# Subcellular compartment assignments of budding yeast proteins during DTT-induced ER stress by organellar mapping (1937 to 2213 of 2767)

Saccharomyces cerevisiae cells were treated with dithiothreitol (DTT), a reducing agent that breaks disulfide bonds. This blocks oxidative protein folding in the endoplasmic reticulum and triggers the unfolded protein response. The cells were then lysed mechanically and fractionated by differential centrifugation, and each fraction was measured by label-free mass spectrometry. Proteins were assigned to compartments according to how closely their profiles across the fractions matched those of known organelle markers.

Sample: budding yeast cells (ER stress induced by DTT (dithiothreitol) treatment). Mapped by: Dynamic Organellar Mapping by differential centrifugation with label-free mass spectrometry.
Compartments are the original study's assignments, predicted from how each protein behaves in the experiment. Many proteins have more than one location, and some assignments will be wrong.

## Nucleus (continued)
MEX67 [Q99257]; MFT1 [P33441]; MGS1 [P40151]; MIG1 [P27705]; MIT1 [P40002]; MLH1 [P38920]; MMS1 [Q06211]; MMS21 [P38632]; MOT1 [P32333]; MOT3 [P54785]; MPE1 [P35728]; MPH1 [P40562]; MPP10 [P47083]; MRD1 [Q06106].
MRE11 [P32829]; MRT4 [P33201]; MSH2 [P25847]; MSH3 [P25336]; MSH6 [Q03834]; MSL5 [Q12186]; MTR3 [P48240]; MUD1 [P32605]; MUD2 [P36084]; MUS81 [Q04149]; NAB2 [P32505]; NAM8 [Q00539]; NAN1 [Q02931]; NCB2 [Q92317].
NCL1 [P38205]; NDC80 [P40460]; NET1 [P47035]; NGG1 [P32494]; NHP10 [Q03435]; NHP2 [P32495]; NHP6A [P11632]; NHP6B [P11633]; NIP7 [Q08962]; NMA111 [P53920]; NOC2 [P39744]; NOC3 [Q07896]; NOC4 [Q06512]; NOG1 [Q02892].
NOG2 [P53742]; NOP1 [P15646]; NOP10 [Q6Q547]; NOP12 [Q08208]; NOP13 [P53883]; NOP14 [Q99207]; NOP15 [P53927]; NOP16 [P40007]; NOP2 [P40991]; NOP4 [P37838]; NOP53 [Q12080]; NOP56 [Q12460]; NOP58 [Q12499]; NOP6 [Q07623].
NOP7 [P53261]; NOP8 [Q08287]; NOP9 [P47077]; NPL3 [Q01560]; NPL4 [P33755]; NPL6 [P32832]; NPT1 [P39683]; NQM1 [P53228]; NRD1 [P53617]; NSA1 [P53136]; NSE3 [Q05541]; NSE4 [P43124]; NSI1 [Q12457]; NSR1 [P27476].
NUG1 [P40010]; NUT1 [P53114]; NUT2 [Q06213]; OAF1 [P39720]; OPI1 [P21957]; ORC1 [P54784]; ORC2 [P32833]; ORC3 [P54790]; ORC4 [P54791]; ORC5 [P50874]; ORC6 [P38826]; OTU1 [P43558]; PAF1 [P38351]; PAP1 [P29468].
PAP2 [P53632]; PCC1 [Q3E833]; PCF11 [P39081]; PCT1 [P13259]: annotated in UniProt as membrane; PDC2 [P32896]; PDE2 [P06776]; PDP3 [Q06188]; PDR1 [P12383]; PDS5 [Q04264]; PFS2 [P42841]; PGD1 [P40356]; PHO2 [P07269]; PHO23 [P50947]; PHO85 [P17157].
PNO1 [Q99216]; POB3 [Q04636]; POL1 [P13382]; POL12 [P38121]; POL2 [P21951]; POL3 [P15436]; POL30 [P15873]; POL31 [P46957]; POL5 [P39985]; PRI1 [P10363]; PRI2 [P20457]; PRP16 [P15938]; PRP19 [P32523]; PRP2 [P20095].
PRP21 [P32524]; PRP22 [P24384]; PRP28 [P23394]; PRP39 [P39682]; PRP40 [P33203]; PRP42 [Q03776]; PRP43 [P53131]; PRP45 [P28004]; PRP46 [Q12417]; PRP6 [P19735]; PRP8 [P33334]; PRP9 [P19736]; PTA1 [Q01329]; PTI1 [P39927].
PTP2 [P29461]; PUF6 [Q04373]; PUS1 [Q12211]; PUS7 [Q08647]; PWP1 [P21304]; PWP2 [P25635]; PXR1 [P53335]; RAD1 [P06777]; RAD16 [P31244]; RAD23 [P32628]; RAD26 [P40352]; RAD27 [P26793]; RAD3 [P06839]; RAD50 [P12753].
RAD52 [P06778]; RAF1 [Q06891]; RAI1 [P53063]; RAP1 [P11938]; RAT1 [Q02792]; RCL1 [Q08096]; RCM1 [P53972]; RCO1 [Q04779]; RDH54 [P38086]; RDS3 [Q06835]; REB1 [P21538]; REF2 [P42073]; REP1 [P03871]; REP2 [P03872].
RET1 [P22276]; REX3 [Q12090]; REX4 [Q08237]; RFA1 [P22336]; RFA2 [P26754]; RFA3 [P26755]; RFC1 [P38630]; RFC2 [P40348]; RFC3 [P38629]; RFC4 [P40339]; RFC5 [P38251]; RGR1 [P19263]; RIF1 [P29539]; RIX1 [P38883].
RIX7 [Q07844]; RKM4 [Q12504]; RLF2 [Q12495]; RLP24 [Q07915]; RLP7 [P40693]; RNA14 [P25298]; RNA15 [P25299]; RNH202 [Q05635]; RNH70 [P53331]; RNR4 [P49723]; RNT1 [Q02555]; ROK1 [P45818]; RPA12 [P32529]; RPA135 [P22138].
RPA14 [P50106]; RPA190 [P10964]; RPA34 [P47006]; RPA43 [P46669]; RPA49 [Q01080]; RPB10 [P22139]; RPB11 [P38902]; RPB2 [P08518]; RPB3 [P16370]; RPB4 [P20433]; RPB5 [P20434]; RPB7 [P34087]; RPB8 [P20436]; RPC10 [P40422].
RPC11 [Q04307]; RPC17 [P47076]; RPC19 [P28000]; RPC31 [P17890]; RPC34 [P32910]; RPC37 [P36121]; RPC40 [P07703]; RPC53 [P25441]; RPC82 [P32349]; RPD3 [P32561]; RPF1 [P38805]; RPF2 [P36160]; RPH1 [P39956]; RPO21 [P04050].
RPO26 [P20435]; RPO31 [P04051]; RPP1 [P38786]; RRB1 [Q04225]; RRP1 [P35178]; RRP12 [Q12754]; RRP14 [P36080]; RRP15 [Q06511]; RRP17 [Q04031]; RRP3 [P38712]; RRP36 [Q12481]; RRP4 [P38792]; RRP40 [Q08285]; RRP42 [Q12277].
RRP43 [P25359]; RRP45 [Q05636]; RRP46 [P53256]; RRP5 [Q05022]; RRP6 [Q12149]; RRP7 [P25368]; RRP8 [P38961]; RRP9 [Q06506]; RRS1 [Q08746]; RRT14 [P40470]; RSA3 [Q05942]; RSA4 [P25382]; RSC1 [P53236]; RSC2 [Q06488].
RSC3 [Q06639]; RSC30 [P38781]; RSC4 [Q02206]; RSC58 [Q07979]; RSC6 [P25632]; RSC8 [P43609]; RSC9 [Q03124]; RSE1 [Q04693]; RTF1 [P53064]; RTT102 [P53330]; RTT103 [Q05543]; RTT106 [P40161]; RTT107 [P38850]; RVB1 [Q03940].
RVB2 [Q12464]; RXT2 [P38255]; RXT3 [Q07458]; SAC3 [P46674]; SAD1 [P43589]; SAP30 [P38429]; SAS10 [Q12136]; SAS5 [Q99314]; SCC2 [Q04002]; SCC4 [P40090]; SDA1 [P53313]; SDS3 [P40505]; SEN1 [Q00416]; SET2 [P46995].
SET3 [P36124]; SFH1 [Q06168]; SGD1 [Q06132]; SGF29 [P25554]; SGF73 [P53165]; SGV1 [P23293]; SIF2 [P38262]; SIN3 [P22579]; SIN4 [P32259]; SIR2 [P06700]; SIR3 [P06701].